Chlamydomonas reinhardtii sulfate adenylyltransferase (CHLRE_03g203850v5)

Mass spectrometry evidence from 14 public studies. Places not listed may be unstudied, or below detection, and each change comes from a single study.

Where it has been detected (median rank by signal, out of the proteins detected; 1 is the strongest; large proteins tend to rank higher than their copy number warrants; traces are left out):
  cultured cells; #370 of 2300 (13 studies, middle half 260 to 380)

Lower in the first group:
  very low CO2 (24 h) vs high CO2, in wild type — Chlamydomonas reinhardtii CC-4349 cells grown photoautotrophically — 1.7× (n=6)

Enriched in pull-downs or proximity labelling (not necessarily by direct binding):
  uL5c-HA pull-down vs untagged control, both after 15 min at 40 °C — anti-HA pull-downs of plastid ribosomes (uL5c-HA) from Chlamydomonas reinhardtii CC-1690 cells vs anti-HA pull-downs from Chlamydomonas reinhardtii CC-1690 cells without HA-tagged protein — 21× (n=3)
  uL5c-HA pull-down vs untagged control, both after 180 min at 40 °C — anti-HA pull-downs of plastid ribosomes (uL5c-HA) from Chlamydomonas reinhardtii CC-1690 cells vs anti-HA pull-downs from Chlamydomonas reinhardtii CC-1690 cells without HA-tagged protein — 44× (n=3)